## Homo sapiens MUC7 (Mucin-7)

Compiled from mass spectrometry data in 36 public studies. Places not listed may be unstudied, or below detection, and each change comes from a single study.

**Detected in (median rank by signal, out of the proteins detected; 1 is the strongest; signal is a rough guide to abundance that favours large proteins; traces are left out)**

dental plaque (microbial community with Homo sapiens) — rank 32 of 2500 (1 study)
saliva — rank 58 of 750 (12 studies, middle half 40 to 110)
salivary gland stone — rank 50 of 260 (1 study)
nasal secretions — rank 120 of 1400 (1 study)
gingival crevicular fluid (Homo sapiens with microbial community) — rank 170 of 2500 (1 study)
saliva (microbial community with Homo sapiens) — rank 140 of 1200 (2 studies, 20 to 270)
sputum — rank 180 of 1400 (4 studies, 100 to 560)
buccal epithelial cells — rank 140 of 440 (1 study)
bronchoalveolar lavage fluid — rank 490 of 2000 (1 study)
tear fluid — rank 970 of 3100 (4 studies, 230 to 2100)
colon organoids — rank 3100 of 7500 (1 study)
head and neck squamous cell carcinoma tumor — rank 4200 of 9200 (1 study)
iPSC-derived astrocytes (Homo sapiens with JC polyomavirus) — rank 4600 of 7600 (1 study)

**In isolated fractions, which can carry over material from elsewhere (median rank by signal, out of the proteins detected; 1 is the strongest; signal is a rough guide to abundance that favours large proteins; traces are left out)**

salivary pellicle, 3-min pellicle — rank 54 of 350 (1 study)
saliva, extracellular vesicles — rank 86 of 900 (2 studies, 50 to 120)
amniotic fluid, extracellular vesicles — rank 150 of 1900 (1 study)
salivary pellicle, pellicle — rank 110 of 430 (1 study)
spinal microtissues, culture medium — rank 210 of 830 (1 study)

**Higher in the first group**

albumin-depleted amniotic fluid from pregnant women; about 26 weeks vs about 20 weeks of gestation: 3.6× (n=7)
albumin-depleted amniotic fluid from pregnant women; about 31-33 weeks vs about 20 weeks of gestation: 6.4× (n=7)
albumin-depleted amniotic fluid from pregnant women; about 31-33 weeks vs about 26 weeks of gestation: 1.5× (n=7)
extracellular vesicles isolated from human amniotic fluid; term vs second trimester gestation: 500× (n=6)
saliva of adults with stage III grade C periodontitis; 1 month after non-surgical periodontal treatment vs before treatment: 2.2× (n=10)
saliva of adults with stage III grade C periodontitis; 6 months after non-surgical periodontal treatment vs before treatment: 2.4× (n=10)

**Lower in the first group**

saliva from human donors; pre-malignant oral lesions vs healthy: 2.9× (n=11)